# TUBB2 (Tubulin beta-2 chain) in Glycine max

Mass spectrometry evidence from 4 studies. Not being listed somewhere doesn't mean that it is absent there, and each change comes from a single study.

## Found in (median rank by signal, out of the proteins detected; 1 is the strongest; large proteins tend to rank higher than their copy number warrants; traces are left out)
- leaf | rank 690 of 4000 (2 studies, 550 to 820)
- alternative protein food | rank 2100 of 4300 (1 study)
- seed | rank 2100 of 3500 (1 study)